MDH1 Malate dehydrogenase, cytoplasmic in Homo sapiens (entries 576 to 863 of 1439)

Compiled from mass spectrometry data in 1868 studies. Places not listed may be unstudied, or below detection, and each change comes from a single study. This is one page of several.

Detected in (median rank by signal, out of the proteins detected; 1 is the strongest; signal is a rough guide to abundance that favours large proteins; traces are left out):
- bronchoalveolar lavage fluid: rank 200 of 1800 (5 studies, 100 to 560)
- HFF-1 cells: rank 320 of 4700 (4 studies, 210 to 540)
- HT-29 cells: rank 390 of 7100 (6 studies, 250 to 1400)
- VCaP cells: rank 370 of 6300 (2 studies, 190 to 540)
- NCI-H1650 cells: rank 270 of 3300 (1 study)
- MKN cells: rank 220 of 2200 (1 study)
- mural thrombus: rank 190 of 1700 (1 study)
- umbilical vein endothelial cells: rank 300 of 4100 (6 studies, 250 to 410)
- pericytes (Homo sapiens with Severe acute respiratory syndrome coronavirus 2): rank 370 of 6500 (1 study)
- T-ALL cells: rank 320 of 4800 (2 studies, 99 to 540)
- cerebral arteries: rank 96 of 430 (1 study)
- luminal progenitor cells: rank 360 of 5800 (1 study)
- CD34+ bone marrow cells: rank 300 of 4100 (1 study)
- RPTEC/TERT1 cells: rank 270 of 3300 (2 studies, 240 to 300)
- jejunal enteroids: rank 380 of 6700 (1 study)
- meibomian gland carcinoma cells: rank 290 of 3800 (1 study)
- HaCaT cells: rank 230 of 2300 (10 studies, middle half 220 to 340)
- exocrine pancreas: rank 360 of 5800 (2 studies, 170 to 550)
- SK-BR-3 cells: rank 350 of 5600 (3 studies, 210 to 460)
- liver spheroids: rank 290 of 3700 (2 studies, 270 to 300)
- ReN-derived astrocytes: rank 230 of 2300 (1 study)
- HCCLM3 cells: rank 360 of 5800 (1 study)
- NB4 cells: rank 330 of 4900 (2 studies, 270 to 390)
- OCI-AML3 cells: rank 310 of 4300 (3 studies, 190 to 350)
- BT-474 cells: rank 360 of 5800 (4 studies, 130 to 620)
- cultured breast cell line: rank 400 of 6900 (1 study)
- Mast97 cells: rank 450 of 8700 (1 study)
- NCI-H292 cells: rank 220 of 2000 (1 study)
- ECRF24 cells: rank 280 of 3300 (1 study)
- breast tumor: rank 270 of 3200 (9 studies, middle half 210 to 420)
- valve interstitial cells: rank 420 of 7600 (1 study)
- 3D intestinal model: rank 160 of 1100 (1 study)
- Purkinje cells: rank 280 of 3400 (1 study)
- HK-2 cells: rank 330 of 4600 (2 studies, 57 to 600)
- low-density neutrophils: rank 270 of 3200 (1 study)
- head and neck squamous cell carcinoma tumor: rank 460 of 9200 (1 study)
- dermis: rank 230 of 2300 (3 studies, 230 to 1300)
- Huh7 xenograft tumor (Homo sapiens with Mus musculus): rank 320 of 4400 (1 study)
- SK-OV-3 cells: rank 280 of 3400 (6 studies, 190 to 530)
- MDA-MB-231 cells: rank 310 of 4100 (39 studies, middle half 230 to 430)
- ML-2 cells: rank 370 of 5800 (1 study)
- myoblasts: rank 250 of 2700 (2 studies, 170 to 340)
- lung: rank 280 of 3200 (10 studies, middle half 170 to 390)
- HPDE cells: rank 250 of 2500 (1 study)
- HGEK-16 gingival keratinocytes: rank 270 of 3100 (1 study)
- giant cell tumor of bone cells: rank 410 of 7000 (1 study)
- imBMEP-A cells: rank 290 of 3500 (1 study)
- ovarian carcinoma: rank 330 of 4400 (1 study)
- 2102Ep cells: rank 280 of 3200 (1 study)
- LS1034 cells: rank 440 of 7900 (1 study)
- bone marrow mesenchymal progenitor cells: rank 290 of 3500 (1 study)
- aortic smooth muscle cells: rank 360 of 5300 (1 study)
- lung tumor: rank 340 of 4700 (5 studies, 110 to 450)
- melanoma: rank 430 of 7300 (3 studies, 65 to 500)
- ERα-CALUX cells: rank 340 of 4700 (1 study)
- stem cell-derived islets: rank 340 of 4700 (1 study)
- A-498 cells: rank 370 of 5300 (2 studies, 190 to 540)
- bronchial epithelial cells: rank 300 of 3700 (3 studies, 260 to 550)
- MCF10A cells: rank 290 of 3400 (11 studies, middle half 160 to 370)
- pancreatic tumor stroma: rank 220 of 1900 (1 study)
- NLF cells: rank 300 of 3600 (1 study)
- astrocytes (Homo sapiens with Severe acute respiratory syndrome coronavirus 2): rank 380 of 5600 (1 study)
- spinal cord: rank 140 of 820 (1 study)
- HFE cells: rank 210 of 1700 (1 study)
- kidney cortex: rank 280 of 3100 (3 studies, 42 to 380)
- hepatocytes: rank 300 of 3500 (7 studies, 160 to 400)
- SK-N-BE(2) cells (Homo sapiens with Human alphaherpesvirus 3): rank 380 of 5600 (1 study)
- prostate tumor orthograft (Homo sapiens with Mus musculus): rank 280 of 3000 (1 study)
- embryonic stem cells: rank 440 of 7100 (6 studies, 180 to 650)
- nasal mucosa: rank 250 of 2400 (2 studies, 190 to 320)
- esophagus: rank 300 of 3400 (5 studies, 220 to 430)
- intestinal epithelial cell monolayers: rank 390 of 5500 (1 study)
- KGN cells: rank 340 of 4100 (3 studies, 270 to 350)
- HGEK-16 gingival keratinocytes (Homo sapiens with Aggregatibacter aphrophilus with Aggregatibacter actinomycetemcomitans): rank 310 of 3300 (1 study)
- striatum: rank 150 of 840 (1 study)
- cartilage: rank 130 of 620 (1 study)
- HFFF-TERT fibroblasts: rank 440 of 6900 (2 studies, 240 to 640)
- hepatic progenitor cells: rank 310 of 3400 (1 study)
- neuroblastoma cells: rank 260 of 2300 (2 studies, 240 to 270)
- A549-ACE2 cells (Homo sapiens with Severe acute respiratory syndrome-related coronavirus): rank 400 of 5700 (1 study)
- organotypic epidermis: rank 440 of 6700 (1 study)
- IMR-32 cells: rank 300 of 3200 (1 study)
- pancreas: rank 320 of 3600 (6 studies, 170 to 960)
- HFF-1 cells (Homo sapiens with Monkeypox virus): rank 300 of 3000 (1 study)
- iPSC-derived cardioids: rank 370 of 4600 (1 study)
- HFFF-TERT fibroblasts (Homo sapiens with Vaccinia virus): rank 450 of 6900 (2 studies, 250 to 650)
- BT-549 cells: rank 420 of 5900 (4 studies, 300 to 710)
- amnion: rank 250 of 2100 (1 study)
- Huh7 cells (Homo sapiens with MERS coronavirus): rank 450 of 6900 (1 study)
- SUIT-2 cells: rank 260 of 2300 (2 studies, 240 to 280)
- trophoblast stem cells: rank 400 of 5200 (2 studies, 160 to 630)
- HCA2 fibroblasts: rank 240 of 2000 (1 study)
- iPS cells: rank 320 of 3400 (5 studies, 190 to 360)
- skull: rank 360 of 4200 (2 studies, 220 to 490)
- diffuse intrinsic pontine glioma cells: rank 280 of 2600 (1 study)
- uterosacral ligament: rank 160 of 870 (1 study)
- trigeminal ganglion: rank 260 of 2300 (1 study)
- 3D intestinal model (Homo sapiens with Entamoeba histolytica): rank 200 of 1200 (1 study)
- iPSC-derived neural stem cells: rank 220 of 1500 (1 study)
- vertebral bone marrow: rank 160 of 760 (1 study)
- subplate: rank 160 of 830 (1 study)
- dermal lymphatic endothelial cells: rank 390 of 4600 (1 study)
- oral squamous cell carcinoma: rank 380 of 4600 (1 study)
- breast: rank 270 of 2300 (6 studies, 94 to 410)
- UM-UC-3 cells: rank 370 of 4100 (2 studies, 300 to 440)
- iPSC-derived neural stem cells (Homo sapiens with Dengue virus): rank 220 of 1500 (1 study)
- iPSC-derived neural stem cells (Homo sapiens with Zika virus): rank 220 of 1500 (1 study)
- urinary bladder: rank 320 of 3100 (2 studies, 160 to 480)
- astrocytes (Homo sapiens with Human immunodeficiency virus 1 with Severe acute respiratory syndrome coronavirus 2): rank 430 of 5600 (1 study)
- BxPC-3 cells: rank 330 of 3300 (3 studies, 230 to 330)
- Expi293F cells: rank 340 of 3400 (1 study)
- DKFZ-BT40 cells: rank 430 of 5600 (1 study)
- MelJuSo cells: rank 410 of 5000 (2 studies, 270 to 540)
- peripheral nerve: rank 120 of 450 (1 study)
- sural nerve: rank 180 of 920 (1 study)
- hTERT-BJ-5ta fibroblasts: rank 280 of 2300 (1 study)
- WI-38 cells: rank 290 of 2500 (1 study)
- HCT-15 cells: rank 450 of 5900 (2 studies, 160 to 740)
- pleura: rank 440 of 5500 (1 study)
- vestibular schwannoma: rank 140 of 530 (1 study)
- pancreatic stroma: rank 260 of 2000 (1 study)
- cytotrophoblast progenitor cells: rank 320 of 2900 (1 study)
- stem cell-derived cerebral organoids: rank 440 of 5600 (1 study)
- pancreatic ductal adenocarcinoma cells: rank 220 of 1400 (1 study)
- spleen: rank 340 of 3200 (1 study)
- HCC827 cells: rank 400 of 4500 (2 studies, 280 to 520)
- iris: rank 310 of 2800 (1 study)
- GAMG cells: rank 500 of 7000 (2 studies, 350 to 650)
- KMS-34 cells: rank 410 of 4700 (1 study)
- MO3.13 cells: rank 260 of 1800 (4 studies, 210 to 440)
- SEM cells: rank 550 of 8100 (1 study)
- nasopharyngeal swab (Homo sapiens with Severe acute respiratory syndrome coronavirus 2): rank 61 of 100 (1 study)
- surgical drain fluid: rank 250 of 1700 (1 study)
- H4 cells: rank 440 of 5100 (1 study)
- SNU-387 cells: rank 490 of 6300 (2 studies, 310 to 670)
- rectal cancer: rank 390 of 4000 (1 study)
- alveolar type 2 epithelial cells: rank 320 of 2600 (1 study)
- C-33 A cells: rank 230 of 1400 (1 study)
- skin: rank 260 of 1800 (15 studies, middle half 160 to 390)
- WM-266-4 cells: rank 310 of 2500 (1 study)
- gingiva: rank 240 of 1400 (1 study)
- ABC-1 cells: rank 360 of 3300 (1 study)
- RT-112 cells: rank 320 of 2600 (2 studies, 110 to 530)
- embryoid bodies: rank 540 of 7200 (1 study)
- myoblasts (Homo sapiens with Zika virus): rank 360 of 3300 (1 study)
- cancer-associated fibroblasts: rank 520 of 6700 (2 studies, 360 to 680)
- dental pulp: rank 190 of 870 (1 study)
- infected red blood cells (Plasmodium falciparum with Homo sapiens): rank 280 of 1900 (1 study)
- A549-hACE2 cells: rank 530 of 6700 (1 study)
- SK-N-SH cells (Homo sapiens with West Nile virus): rank 370 of 3200 (1 study)
- bone marrow mesenchymal stromal cells: rank 460 of 4800 (2 studies, 380 to 530)
- TEX cells: rank 540 of 6800 (1 study)
- Huh1 cells: rank 500 of 5900 (2 studies, 340 to 670)
- triple-negative breast cancer cells: rank 320 of 2300 (1 study)
- mitral valve: rank 290 of 1900 (2 studies, 260 to 320)
- tumor pericytes: rank 500 of 5600 (1 study)
- induced hepatocytes: rank 510 of 5900 (1 study)
- hematopoietic stem cells: rank 390 of 3500 (1 study)
- sonicate fluid: rank 290 of 1900 (2 studies, 160 to 410)
- drain fluid: rank 260 of 1500 (1 study)
- A549-hACE2 cells (Homo sapiens with Severe acute respiratory syndrome coronavirus 2): rank 550 of 6700 (1 study)
- endometrial organoids: rank 220 of 1100 (1 study)
- SK-N-SH cells (Homo sapiens with Japanese encephalitis virus): rank 380 of 3200 (1 study)
- endothelial colony forming cells: rank 620 of 8300 (1 study)
- LN-18 cells: rank 320 of 2300 (1 study)
- saliva: rank 170 of 650 (12 studies, middle half 130 to 250)
- glomerulus: rank 280 of 1600 (6 studies, 44 to 560)
- Panc 10.05 cells: rank 500 of 5500 (1 study)
- LNCaP-abl cells: rank 300 of 1900 (1 study)
- outer annulus fibrosus: rank 260 of 1500 (1 study)
- differentiated SH-SY5Y cells: rank 250 of 1300 (1 study)
- SNU-423 cells: rank 560 of 6600 (1 study)
- liver sinusoidal endothelial cells: rank 570 of 6800 (1 study)
- honeycomb cyst airway: rank 410 of 3500 (1 study)
- iPSC-derived cardiac cells: rank 570 of 6800 (1 study)
- sperm: rank 350 of 2600 (9 studies, middle half 310 to 490)
- SK-N-SH cells: rank 400 of 3300 (1 study)
- MCF7-TR cells: rank 250 of 1300 (1 study)
- hepatocyte spheroids: rank 400 of 3200 (3 studies, 370 to 450)
- B-ALL cells: rank 300 of 1800 (1 study)
- WPMY-1 cells: rank 390 of 3100 (1 study)
- mesenchymal stem cells: rank 490 of 4800 (4 studies, 300 to 1300)
- foreskin fibroblasts: rank 380 of 3000 (3 studies, 270 to 600)
- iPSC-derived podocytes: rank 410 of 3400 (1 study)
- kidney perfusate: rank 120 of 310 (1 study)
- metastatic pancreatic ductal adenocarcinoma tumor: rank 590 of 7000 (1 study)
- ileal surface epithelium: rank 230 of 1100 (1 study)
- KKU-100 cells: rank 81 of 130 (1 study)
- prostate cancer cells: rank 480 of 4500 (4 studies, 82 to 1100)
- bone marrow mesenchymal stem cells: rank 460 of 4000 (3 studies, 270 to 500)
- DKFZ-BT66 cells: rank 540 of 5700 (1 study)
- Hs 578T cells: rank 540 of 5600 (2 studies, 490 to 590)
- HFFF-TERT fibroblasts (Homo sapiens with Human betaherpesvirus 5): rank 610 of 7000 (2 studies, 390 to 830)
- bronchial epithelial cells (Homo sapiens with Severe acute respiratory syndrome-related coronavirus): rank 540 of 5400 (1 study)
- lymphoblastoid cells: rank 440 of 3600 (2 studies, 310 to 560)
- RPE1 cells: rank 400 of 3000 (5 studies, 230 to 520)
- bronchial epithelial cells (Homo sapiens with Severe acute respiratory syndrome coronavirus 2): rank 540 of 5400 (1 study)
- coronary artery endothelial cells: rank 460 of 3900 (4 studies, 240 to 790)
- endometrial stromal cells: rank 260 of 1300 (1 study)
- blood platelets: rank 370 of 2600 (4 studies, 220 to 640)
- Caki-1 cells: rank 350 of 2200 (3 studies, 230 to 350)
- hepatocyte-like cells: rank 420 of 3300 (1 study)
- HSMM-C3 cells: rank 480 of 4100 (1 study)
- low-grade serous ovarian cancer cells: rank 440 of 3400 (1 study)
- BeWo b30 cells: rank 480 of 4000 (1 study)
- maternal-fetal contact region: rank 260 of 1200 (1 study)
- OE33 cells: rank 510 of 4600 (2 studies, 260 to 760)
- tubulointerstitium: rank 270 of 1300 (1 study)
- carotid artery: rank 260 of 1200 (2 studies, 120 to 420)
- C-28/I2 cells: rank 470 of 3800 (1 study)
- glomeruli: rank 300 of 1600 (3 studies, 130 to 430)
- hepatic stellate cells: rank 620 of 6400 (1 study)
- seminal plasma: rank 220 of 780 (1 study)
- 786-O cells: rank 250 of 1100 (4 studies, 34 to 330)
- MRC-5 cells: rank 460 of 3500 (3 studies, 240 to 460)
- placental villi (Homo sapiens with Zika virus): rank 440 of 3200 (1 study)
- HFF-1 cells (Homo sapiens with Human betaherpesvirus 5): rank 560 of 5100 (1 study)
- placental villi: rank 440 of 3200 (1 study)
- carotid atherosclerotic plaque: rank 430 of 3000 (2 studies, 360 to 500)
- A549 cells (Homo sapiens with Human adenovirus C serotype 5): rank 590 of 5600 (1 study)
- duodenum: rank 290 of 1300 (2 studies, 230 to 360)
- 451Lu cells: rank 500 of 4000 (1 study)
- RD cells (Homo sapiens with Enterovirus A71): rank 410 of 2600 (1 study)
- lateral ganglionic eminence: rank 220 of 770 (1 study)
- prostate tumor xenograft: rank 310 of 1500 (1 study)
- amniotic fluid cells: rank 340 of 1800 (3 studies, 290 to 680)
- cerebellar white matter: rank 240 of 890 (1 study)
- NCH82 cells: rank 410 of 2600 (1 study)
- mammary gland: rank 250 of 950 (1 study)
- small airway: rank 420 of 2600 (1 study)
- sputum: rank 250 of 960 (5 studies, 110 to 320)
- intestine: rank 400 of 2400 (2 studies, 190 to 600)
- HEK293T cells (Homo sapiens with Severe acute respiratory syndrome coronavirus 2): rank 600 of 5200 (1 study)
- Tig120 fibroblasts: rank 480 of 3500 (1 study)
- LN-229 cells: rank 370 of 2000 (2 studies, 320 to 410)
- wound fluid: rank 230 of 750 (1 study)
- epidermis: rank 380 of 2100 (4 studies, 160 to 930)
- lung airway cells: rank 320 of 1500 (1 study)
- SUIT-2.028 cells: rank 350 of 1700 (1 study)
- medial ganglionic eminence: rank 240 of 760 (1 study)
- fibroblastic foci: rank 380 of 2000 (2 studies, 360 to 400)
- abdominal aorta: rank 210 of 600 (1 study)
- Patu-T cells: rank 450 of 2800 (1 study)
- breast milk: rank 180 of 460 (1 study)
- proximal tubular epithelial cells: rank 680 of 6400 (1 study)
- epiretinal membrane: rank 290 of 1200 (1 study)
- metastatic tumor: rank 390 of 2100 (1 study)
- ACH-3P cells: rank 440 of 2600 (1 study)
- SW480 and SW620 cells: rank 530 of 3700 (1 study)
- KBM-7 cells: rank 760 of 7500 (1 study)
- menstrual blood-derived mesenchymal stem cells: rank 310 of 1300 (1 study)
- MEL202 R625G-DEG cells: rank 780 of 7900 (1 study)
- SU-DIPGXIII cells: rank 450 of 2600 (1 study)
- gingival crevicular fluid: rank 260 of 880 (1 study)
- inner annulus fibrosus: rank 280 of 970 (1 study)
- fibroblasts: rank 680 of 5700 (6 studies, 150 to 1100)
- melanoma tumor: rank 470 of 2700 (1 study)
- RH36 cells: rank 590 of 4300 (1 study)
- exocrine pancreas parenchyma: rank 450 of 2500 (1 study)
- skin dermal-epidermal junction: rank 280 of 920 (1 study)
- trophectoderm stem cells: rank 500 of 3000 (1 study)
- leukocytes: rank 270 of 880 (1 study)
- mature scar: rank 350 of 1400 (1 study)
- white blood cells: rank 430 of 2100 (2 studies, 380 to 470)
- dorsal subventricular zone: rank 260 of 770 (1 study)
- urine: rank 400 of 1700 (8 studies, middle half 300 to 500)
- H460 cells: rank 660 of 4800 (2 studies, 220 to 1100)
- bladder cancer cell lines: rank 670 of 4900 (1 study)
- MDA-MB-231-LM2 cells: rank 720 of 5600 (1 study)
- craniopharyngioma: rank 580 of 3600 (1 study)
- cerebrospinal fluid: rank 270 of 750 (27 studies, middle half 210 to 310)
- K029A cells: rank 800 of 6600 (1 study)
- synovial fibroblasts: rank 460 of 2200 (3 studies, 120 to 680)
- PEO1 cells: rank 780 of 6300 (1 study)
- ventricular zone: rank 500 of 2600 (1 study)
- intracranial artery: rank 200 of 420 (1 study)
- OVCAR-3 cells: rank 860 of 7300 (3 studies, 160 to 940)
- lung alveoli: rank 420 of 1700 (1 study)
- skeletal muscle organoids: rank 310 of 920 (1 study)
- occipital artery: rank 660 of 4200 (1 study)
- adipose-derived stem cells: rank 570 of 3100 (1 study)
- temporal artery: rank 670 of 4200 (1 study)
- epidermal keratinocytes: rank 570 of 2900 (3 studies, 270 to 1100)
- HFFF-TERT fibroblasts (Homo sapiens with human cytomegalovirus): rank 800 of 5800 (1 study)
- H1944 cells: rank 540 of 2700 (1 study)
- glioblastoma stem cells: rank 570 of 2900 (2 studies, 160 to 980)
- breast lobules: rank 320 of 900 (1 study)
- follicular fluid: rank 330 of 980 (1 study)